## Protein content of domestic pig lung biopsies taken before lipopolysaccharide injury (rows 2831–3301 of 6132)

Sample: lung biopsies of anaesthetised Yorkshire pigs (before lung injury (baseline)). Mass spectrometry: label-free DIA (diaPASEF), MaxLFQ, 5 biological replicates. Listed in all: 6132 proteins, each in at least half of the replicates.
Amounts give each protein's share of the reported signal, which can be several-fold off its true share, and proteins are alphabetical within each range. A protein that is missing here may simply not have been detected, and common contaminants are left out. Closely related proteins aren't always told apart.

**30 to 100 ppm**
Gene	Protein name
A0A075B7I9	Ig-like domain-containing protein
A0A286ZMF6	
A0A286ZMP9	
A0A286ZZT9	
A0A287AIU0	
A0A287ALB5	Calponin-homology (CH) domain-containing protein
A0A287AS76	NmrA-like domain-containing protein
A0A287BF35	
A0A287BM42	
A0A5G2R4F6	
A0A5G2R8X7	
A0A5G2R996	KASH domain-containing protein
A0A8W4FGJ9	QLQ domain-containing protein
AAK1	AP2 associated kinase 1
AASDHPPT	L-aminoadipate-semialdehyde dehydrogenase-phosphopantetheinyl transferase
AASS	Alpha-aminoadipic semialdehyde synthase, mitochondrial
ABCB1	Multidrug resistance protein 1
ABCC3	ABC-type glutathione-S-conjugate transporter
ABCF2	ATP-binding cassette sub-family F member 2
ABHD10	Abhydrolase domain containing 10, depalmitoylase
ABHD12	Abhydrolase domain containing 12, lysophospholipase
ABHD16A	Abhydrolase domain containing 16A, phospholipase
ABHD6	Abhydrolase domain containing 6, acylglycerol lipase
ACACA	acetyl-CoA carboxylase
ACAP2	Arf-GAP with coiled-coil, ANK repeat and PH domain-containing protein
ACIN1	Apoptotic chromatin condensation inducer 1
ADAR	Adenosine deaminase RNA specific
ADARB1	Adenosine deaminase RNA specific B1
ADD2	Adducin 2
ADSS1	Adenylosuccinate synthetase isozyme 1
AGPAT5	1-acylglycerol-3-phosphate O-acyltransferase 5
AIDA	Axin interactor, dorsalization-associated protein
AKR1C1	Aldo-keto reductase family 1 member C1
ALDH18A1	Delta-1-pyrroline-5-carboxylate synthase
ALDH1B1	Aldehyde dehydrogenase 1 family member B1
ALDH5A1	Succinate-semialdehyde dehydrogenase
AMPD2	AMP deaminase
ANKRD13A	Ankyrin repeat domain 13A
ANKRD22	Ankyrin repeat domain 22
ANKRD44	Ankyrin repeat domain 44
ANO10	Anoctamin
ANXA13	Annexin
AOX1	Aldehyde oxidase 1
AP1M2	AP-1 complex subunit mu-2
AP3S1	Adaptor related protein complex 3 subunit sigma 1
APCS	Serum amyloid P-component
APOA4	Apolipoprotein A-IV
APOBR	Apolipoprotein B receptor
ARHGAP29	Rho GTPase activating protein 29
ARHGAP4	Rho GTPase activating protein 4
ARHGEF10L	Rho guanine nucleotide exchange factor 10 like
ARHGEF17	Rho guanine nucleotide exchange factor 17
ARHGEF6	Rac/Cdc42 guanine nucleotide exchange factor 6
ARMCX3	Armadillo repeat containing X-linked 3
ASAP2	Arf-GAP with SH3 domain, ANK repeat and PH domain-containing protein 2 isoform a
ASCC3	Activating signal cointegrator 1 complex subunit 3
ASL	Argininosuccinate lyase
ATP13A1	Endoplasmic reticulum transmembrane helix translocase
ATP6V1F	V-type proton ATPase subunit F
ATXN10	Ataxin-10
BAG1	BAG family molecular chaperone regulator 1
BAG6	Large proline-rich protein BAG6
BAIAP2	BAR/IMD domain-containing adapter protein 2
BCKDHA	2-oxoisovalerate dehydrogenase subunit alpha
BMPER	BMP-binding endothelial regulator protein
BOLA1	BolA family member 1
BORCS5	BLOC-1-related complex subunit 5
BPNT2	Golgi-resident adenosine 3',5'-bisphosphate 3'-phosphatase
C1H15orf48	Chromosome 1 C15orf48 homolog
CA13	Carbonic anhydrase
CCDC6	Coiled-coil domain containing 6
CCR1	C-C motif chemokine receptor 1
CD40	Tumor necrosis factor receptor superfamily member 5
CD48	CD48 antigen isoform X1
CD68_tv1	Macrosialin isoform A
CDC42BPB	non-specific serine/threonine protein kinase
CDC73	Cell division cycle 73
CDK11B	Protein kinase domain-containing protein
CEBPB	CCAAT/enhancer-binding protein
CETN2	Centrin 2
CFDP1	Craniofacial development protein 1
CFP	Complement factor properdin
CGN	Cingulin
CLDN18	Claudin
CLIP1	CAP-Gly domain containing linker protein 1
CLUH	Clustered mitochondria protein homolog
CMLKR1	Chemerin-like receptor 1
CNOT1	CCR4-NOT transcription complex subunit 1
CNOT7	poly(A)-specific ribonuclease
CNPY3	Protein canopy homolog 3
COG5	Conserved oligomeric Golgi complex subunit 5
COL5A1	Collagen type V alpha 1 chain
COMMD2	COMM domain containing 2
COMMD7	COMM domain containing 7
COMTD1	Catechol O-methyltransferase domain-containing protein 1
COPS6	COP9 signalosome complex subunit 6
COPZ2	Coatomer subunit zeta
COQ8A	Coenzyme Q8A
CORO2B	Coronin
COX17	Cytochrome c oxidase copper chaperone COX17
CPNE2	Copine-2
CPOX	coproporphyrinogen oxidase
CRELD1	protein disulfide-isomerase
CROCC	Ciliary rootlet coiled-coil, rootletin
CSAD	Cysteine sulfinic acid decarboxylase
CSNK1G3	non-specific serine/threonine protein kinase
CSNK2A2	Casein kinase 2 alpha 2
CSTF3	Cleavage stimulation factor subunit 3
CUTA	CutA divalent cation tolerance homolog
CYGB	Cytoglobin
CYP2S1	Cytochrome P450
CYP7A1	Cytochrome P450 7A1
DAAM2	Dishevelled associated activator of morphosis 2
DAB2	DAB adaptor protein 2
DBT	Dihydrolipoamide acetyltransferase component of pyruvate dehydrogenase complex
DCTN5	Dynactin subunit 5
DDO	D-aspartate oxidase
DDRGK1	DDRGK domain-containing protein 1
DDX39A	RNA helicase
DENND1C	DENN domain containing 1C
DHODH	Dihydroorotate dehydrogenase (quinone), mitochondrial
DIS3L2	DIS3-like exonuclease 2
DLGAP4	DLG associated protein 4
DMAC2L	ATP synthase subunit s, mitochondrial
DNAJB4	DnaJ heat shock protein family (Hsp40) member B4
DOCK1	Dedicator of cytokinesis 1
DOCK11	Dedicator of cytokinesis 11
DOCK4	Dedicator of cytokinesis 4
DOCK8	Dedicator of cytokinesis 8
DOK2	Docking protein 2
DOK3	Docking protein 3
DSG2	Desmoglein 2
DTNA	Dystrobrevin
DUT	Deoxyuridine 5'-triphosphate nucleotidohydrolase
ECH1	Enoyl-CoA hydratase 1
EFR3A	EFR3 homolog A
EGFR	Receptor protein-tyrosine kinase
EIF2B1	Translation initiation factor eIF-2B subunit alpha
EIF2B4	Eukaryotic translation initiation factor 2B subunit delta
EIF4E2	Eukaryotic translation initiation factor 4E type 2
EIPR1	EARP and GARP complex-interacting protein 1
ELP3	Elongator complex protein 3
EMC1	ER membrane protein complex subunit 1
ENDOD1	Endonuclease domain containing 1
ERC1	ELKS/RAB6-interacting/CAST family member 1
ERGIC3	Endoplasmic reticulum-Golgi intermediate compartment protein
EVL	Enah/Vasp-like
EXOC1	Exocyst complex component 1
EXOC3	Exocyst complex component 3
EXOC4	Exocyst complex component Sec8
EXOC7	Exocyst complex component 7
F1RYT5	
F3	Tissue factor
F5	Coagulation factor V
FAM114A1	Family with sequence similarity 114 member A1
FAM114A2	Family with sequence similarity 114 member A2
FAM120B	Family with sequence similarity 120B
FBLIM1	Filamin binding LIM protein 1
FGL2	Fibrinogen like 2
FKBP15	peptidylprolyl isomerase
FKBP7	peptidylprolyl isomerase
FMO3	Dimethylaniline monooxygenase
FNDC3A	Fibronectin type III domain containing 3A
FOLH1	Folate hydrolase 1
FSTL1	Follistatin like 1
FUNDC1	FUN14 domain containing 1
FUNDC2	FUN14 domain-containing protein 2
GALNS	N-acetylgalactosamine-6-sulfatase
GALNT2	Polypeptide N-acetylgalactosaminyltransferase
GALT	Galactose-1-phosphate uridylyltransferase
GAMT	Guanidinoacetate N-methyltransferase
GART	Trifunctional purine biosynthetic protein adenosine-3
GATAD2B	GATA zinc finger domain containing 2B
GFM1	Elongation factor G, mitochondrial
GIMAP8	GTPase, IMAP family member 8
GIT2	GIT ArfGAP 2
GOPC	Golgi associated PDZ and coiled-coil motif containing
GOSR1	Golgi SNAP receptor complex member 1
GP1BB	Glycoprotein Ib platelet subunit beta
GPCPD1	Glycerophosphocholine phosphodiesterase 1
GPD1	Glycerol-3-phosphate dehydrogenase [NAD(+)]
GPHN	Gephyrin
GPX7	Glutathione peroxidase
GSK3A	[tau protein] kinase
GSK3B	[tau protein] kinase
GTF2B	Transcription initiation factor IIB
GTF3C4	Ral transcription factor IIIC subunit 4
GTPBP1	GTP-binding protein 1
HBS1L	HBS1 like translational GTPase
HDAC1	Histone deacetylase 1
HERC4	HECT and RLD domain containing E3 ubiquitin protein ligase 4
HGFAC	HGF activator
HSDL1	Hydroxysteroid dehydrogenase like 1
HSPBP1	HSPA (Hsp70) binding protein 1
HTRA2	HtrA serine peptidase 2
IDH3G	Isocitrate dehydrogenase [NAD] subunit, mitochondrial
IKZF1	DNA-binding protein Ikaros
IL6ST	Interleukin 6 cytokine family signal transducer
INF2	Inverted formin-2
INPP5A	inositol-polyphosphate 5-phosphatase
INPP5D	phosphatidylinositol-3,4,5-trisphosphate 5-phosphatase
INPPL1	Phosphatidylinositol 3,4,5-trisphosphate 5-phosphatase 2
IQSEC1	IQ motif and Sec7 domain ArfGEF 1
IRAK4	Interleukin-1 receptor-associated kinase 4
IRF2BP2	Interferon regulatory factor 2 binding protein 2
ITGA2B	Integrin subunit alpha 2b
ITGA6	Integrin subunit alpha 6
ITGB3	Integrin beta
ITSN2	Intersectin 2
JCAD	Junctional cadherin 5 associated
KDELR1	ER lumen protein-retaining receptor
KDM3B	Lysine-specific demethylase
KIF13B	Kinesin family member 13B
KLC4	Kinesin light chain
KPNA2	Importin subunit alpha
LAMA3	Laminin subunit alpha 3
LAMB3	Laminin subunit beta 3
LARP1	La ribonucleoprotein 1, translational regulator
LEMD3	Inner nuclear membrane protein Man1 isoform 1
LHPP	Phospholysine phosphohistidine inorganic pyrophosphate phosphatase
LMF2	Lipase maturation factor
LOC100512873	Antileukoproteinase
LOC100515166	IF rod domain-containing protein
LOC100625180	C-type lectin domain-containing protein
LOC102167481	Docosahexaenoic acid omega-hydroxylase CYP4F3-like
LPCAT3	Lysophosphatidylcholine acyltransferase 3
LPXN	Leupaxin
LRATD2	LRAT domain containing 2
LRBA	LPS responsive beige-like anchor protein
LTBP2	Latent transforming growth factor beta binding protein 2
LY75	Lymphocyte antigen 75
MAB21L4	Mab-21 like 4
MACROH2A2	Core histone macro-H2A
MAN2C1	alpha-mannosidase
MAP2K4	Mitogen-activated protein kinase kinase 4
MAP2K5	Mitogen-activated protein kinase kinase 5
MAP2K6	mitogen-activated protein kinase kinase
MAP4K4	Mitogen-activated protein kinase kinase kinase kinase 4
MAP7D1	MAP7 domain containing 1
MAPKAPK2	non-specific serine/threonine protein kinase
MAVS	Mitochondrial antiviral signaling protein
MCCC2	methylcrotonoyl-CoA carboxylase
MCM2	DNA replication licensing factor MCM2
MCM3	DNA replication licensing factor MCM3
MCM7	DNA replication licensing factor MCM7
ME1	Malic enzyme
MEMO1	Protein MEMO1
MERTK	receptor protein-tyrosine kinase
METAP2	Methionine aminopeptidase 2
MGMT	Methylated-DNA--protein-cysteine methyltransferase
MIA3	MIA SH3 domain ER export factor 3
MINDY1	Ubiquitin carboxyl-terminal hydrolase
MMP14	Matrix metalloproteinase-14
MMP2	Matrix metallopeptidase 2
MMRN2	Multimerin 2
MPI	Mannose-6-phosphate isomerase
MRE11	Double-strand break repair protein
MSH2	DNA mismatch repair protein
MTOR	Serine/threonine-protein kinase mTOR
MYL11	Myosin light chain 11
NAA10	N-terminal amino-acid N(alpha)-acetyltransferase NatA
NAA50	N-alpha-acetyltransferase 50, NatE catalytic subunit
NADK2	NAD kinase 2, mitochondrial
NCBP1	Nuclear cap binding protein subunit 1
NCK2	Cytoplasmic protein
NCKAP1L	NCK associated protein 1 like
NCOA5	Nuclear receptor coactivator 5
NDRG3	NDRG family member 3
NDUFA11	NADH dehydrogenase [ubiquinone] 1 alpha subcomplex subunit 11
NDUFS4	NADH dehydrogenase [ubiquinone] iron-sulfur protein 4, mitochondrial
NEO1	Neogenin 1
NFIX	Nuclear factor 1
NFYC	Nuclear transcription factor Y subunit gamma
NIF3L1	NIF3-like protein 1
NIFK	Nucleolar protein interacting with the FHA domain of MKI67
NKX2-1	NK2 homeobox 1
NLN	Neurolysin, mitochondrial
NOSTRIN	Nitric oxide synthase trafficking
NPEPL1	Aminopeptidase like 1
NRBP1	Nuclear receptor binding protein 1
NTPCR	Cancer-related nucleoside-triphosphatase isoform 1
NUCB2	EF-hand domain-containing protein
NUDCD1	NudC domain-containing protein 1
NUDCD2	NudC domain containing 2
NUP107	Nuclear pore complex protein
NUP160	Nucleoporin 160
NUP50	Nucleoporin 50
NUP85	Nuclear pore complex protein Nup85
NUP88	Nucleoporin 88
NXN	Nucleoredoxin
OGA	O-GlcNAcase
OPA3	Optic atrophy 3 protein isoform X1
OSBP	Oxysterol-binding protein
OSBPL11	Oxysterol-binding protein
OSBPL1A	Oxysterol-binding protein
OTULINL	Inactive ubiquitin thioesterase FAM105A
PADI2	Protein-arginine deiminase
PALD1	Phosphatase domain containing paladin 1
PALMD	Palmdelphin
PARP2	Poly(ADP-ribose) polymerase 2
PATJ	PATJ crumbs cell polarity complex component
PBX2	PBX homeobox 2
PCYT1A	choline-phosphate cytidylyltransferase
PDE6D	Retinal rod rhodopsin-sensitive cGMP 3',5'-cyclic phosphodiesterase subunit delta
PDP1	Pyruvate dehydrogenase phosphatase catalytic subunit 1
PDS5A	PDS5 cohesin associated factor A
PELP1	Proline, glutamate and leucine rich protein 1
PGP	Glycerol-3-phosphate phosphatase
PHAX	Phosphorylated adapter RNA export protein
PHGDH	D-3-phosphoglycerate dehydrogenase
PHKB	Phosphorylase b kinase regulatory subunit
PI4K2A	Phosphatidylinositol 4-kinase type 2
PIP4P1	Phosphatidylinositol-4,5-bisphosphate 4-phosphatase
PLA2G15	Phospholipase A2 group XV
PLEKHF2	Pleckstrin homology and FYVE domain containing 2
PLIN4	Perilipin 4
PLOD1	Procollagen-lysine,2-oxoglutarate 5-dioxygenase 1
PLSCR3	Phospholipid scramblase
PLXNB2	Plexin B2
PLXND1	Plexin D1
PMPCB	Mitochondrial-processing peptidase subunit beta
PNKP	Polynucleotide kinase 3'-phosphatase
PNN	Pinin
PNPT1	polyribonucleotide nucleotidyltransferase
POGLUT1	Protein O-glucosyltransferase 1
POLDIP2	DNA polymerase delta interacting protein 2
POLR1C	DNA-directed RNA polymerases I and III subunit RPAC1
POLR2A	DNA-directed RNA polymerase subunit
PPFIA1	PTPRF interacting protein alpha 1
PPIL3	Peptidyl-prolyl cis-trans isomerase
PPP1CC	Serine/threonine-protein phosphatase
PPP1R21	Protein phosphatase 1 regulatory subunit 21
PPP5C	Serine/threonine-protein phosphatase
PPP6R3	Protein phosphatase 6 regulatory subunit 3
PRKAA1	Acetyl-CoA carboxylase kinase
PRKCA	Protein kinase C
PRPF3	U4/U6 small nuclear ribonucleoprotein Prp3
PRPF31	U4/U6 small nuclear ribonucleoprotein Prp31
PRPSAP1	Phosphoribosyl pyrophosphate synthetase associated protein 1
PSAT1	Phosphoserine aminotransferase
PSMD10	Proteasome 26S subunit, non-ATPase 10
PSMG2	Proteasome assembly chaperone 2
PSMG3	Proteasome assembly chaperone 3
PSPH	phosphoserine phosphatase
PTDSS1	Phosphatidylserine synthase
PTGFRN	Prostaglandin F2 receptor inhibitor
PTPN23	Protein tyrosine phosphatase non-receptor type 23
PTPRF	protein-tyrosine-phosphatase
PUS1	Pseudouridine synthase 1
PUS7	Pseudouridine synthase 7
PYCR2	Pyrroline-5-carboxylate reductase
QSOX2	Sulfhydryl oxidase
RAB27B	small monomeric GTPase
RAB2B	RAB2B, member RAS onco family
RAB33B	RAB33B, member RAS onco family
RAB34	Ras-related protein Rab-34
RAB3GAP1	Rab3 GTPase-activating protein catalytic subunit
RABGAP1	RAB GTPase activating protein 1
RAI14	Retinoic acid induced 14
RASAL3	RAS protein activator like 3
RBM17	Splicing factor 45
RBM25	RNA binding motif protein 25
RECK	Reversion inducing cysteine rich protein with kazal motifs
RING1	RING-type E3 ubiquitin transferase
RIPK3	Receptor-interacting serine/threonine kinase 3
RNASE6	Ribonuclease K3
RNPS1	RNA-binding protein with serine-rich domain 1
RRM1	Ribonucleoside-diphosphate reductase
S1PR1	Sphingosine 1-phosphate receptor 1
SDC1	Syndecan
SDC2	Syndecan
SDC4	Syndecan-4
SEC11C	Signal peptidase complex catalytic subunit SEC11
SEC14L2	SEC14 like lipid binding 2
SEC24B	Protein transport protein Sec24B isoform a
SEC63	SEC63 homolog, protein translocation regulator
SELENOH	Selenoprotein H
SERPINA5	Plasma serine protease inhibitor preproprotein
SERPINA7	Thyroxine-binding globulin
SETD3	protein-histidine N-methyltransferase
SHMT1	Serine hydroxymethyltransferase
SHOC2	Leucine-rich repeat protein SHOC-2 isoform 1
SIRT2	Sirtuin 2
SLC12A9	Solute carrier family 12 member 9
SLC25A10	Solute carrier family 25 member 10
SLC2A1	Solute carrier family 2, facilitated glucose transporter member 1
SLC30A3	Solute carrier family 30 member 3
SMAD5	Mothers against decapentaplegic homolog
SMARCB1	SWI/SNF-related matrix-associated actin-dependent regulator of chromatin subfamily B member 1
SMARCE1	SWI/SNF related, matrix associated, actin dependent regulator of chromatin, subfamily e, member 1
SMPDL3A	Acid sphingomyelinase-like phosphodiesterase
SNX8	Sorting nexin-8
SPECC1L	Cytospin-A
SPIN1	Spindlin-1
SQSTM1	Sequestosome 1
SRP19	Signal recognition particle 19 kDa protein
SRRM2	Serine/arginine repetitive matrix 2
SRSF9	Serine and arginine rich splicing factor 9
SSBP1	Single-stranded DNA-binding protein, mitochondrial
SSH3	protein-serine/threonine phosphatase
SSPN	Sarcospan
STAB1	Stabilin 1
STAG2	Cohesin subunit SA
STAT2	Signal transducer and activator of transcription 2
STX11	Syntaxin 11
STXBP6	Syntaxin binding protein 6
SUPT4H1	Transcription elongation factor SPT4
SUPT6H	Transcription elongation factor spt6
SURF1	SURF1-like protein
SYNE2	Spectrin repeat containing nuclear envelope protein 2
TACSTD2	Tumor-associated calcium signal transducer 2
TANGO2	Transport and golgi organization 2 homolog
TATDN1	TatD DNase domain containing 1
TBC1D15	TBC1 domain family member 15
TBC1D2B	TBC1 domain family member 2B
TBCE	Tubulin-specific chaperone E
TBL2	Transducin beta like 2
TCAF1	TRPM8 channel associated factor 1
TFRC	Transferrin receptor protein 1
THG1L	tRNA(His) guanylyltransferase
TIPRL	TIP41-like protein
TM9SF4	Transmembrane 9 superfamily member
TMEM30A	Cell cycle control protein
TMLHE	Trimethyllysine dioxygenase, mitochondrial
TMOD2	Tropomodulin 2
TNFAIP2	TNF alpha induced protein 2
TNFAIP8L2	TNF alpha induced protein 8 like 2
TOM1L2	TOM1-like protein 2 isoform 3
TP53RK	non-specific serine/threonine protein kinase
TRADD	Tumor necrosis factor receptor type 1-associated DEATH domain protein
TRAPPC4	Trafficking protein particle complex subunit 4
TRIM3	Tripartite motif containing 3
TRIM47	Tripartite motif containing 47
TRIOBP	PH domain-containing protein
TRIP12	E3 ubiquitin-protein ligase
TRMT2A	tRNA (uracil(54)-C(5))-methyltransferase
TRNT1	tRNA nucleotidyl transferase 1
TRRAP	Transformation/transcription domain associated protein
TSC1	TSC complex subunit 1
TSFM	Elongation factor Ts, mitochondrial
TSPAN15	Tetraspanin 15
TUBG2	Tubulin gamma chain
TXNIP	Thioredoxin-interacting protein
UAP1	UDP-N-acetylglucosamine pyrophosphorylase 1
UBA6	Gonadotropin-releasing hormone receptor
UBE4A	Ubiquitin conjugation factor E4
UBQLN2	Ubiquilin 2
UFC1	Ubiquitin-fold modifier-conjugating enzyme 1
UQCRQ	Cytochrome b-c1 complex subunit 8
USP10	Ubiquitin carboxyl-terminal hydrolase
USP15	Ubiquitin carboxyl-terminal hydrolase
USP46	Ubiquitin carboxyl-terminal hydrolase 46 isoform 1
VNN3	Pantetheinase
VPS11	Vacuolar protein sorting-associated protein 11 homolog
VPS16	Vacuolar protein sorting-associated protein 16 homolog
VPS33A	VPS33A core subunit of CORVET and HOPS complexes
VPS50	VPS50 subunit of EARP/GARPII complex
VPS51	Vacuolar protein sorting-associated protein 51 homolog
VPS53	Vacuolar protein sorting-associated protein 53 homolog
VWA5A	von Willebrand factor A domain containing 5A
WAS	WASP actin nucleation promoting factor
WASHC4	WASH complex subunit 4
WDFY4	WDFY family member 4
WDR13	WD repeat domain 13
WDR44	WD repeat-containing protein 44
WDR45B	WD repeat domain 45B
WDR70	WD repeat domain 70
WDR91	WD repeat-containing protein 91
ZCCHC8	Zinc finger CCHC domain-containing protein 8
ZNF22	Zinc finger protein 22
ZRANB2	Zinc finger Ran-binding domain-containing protein 2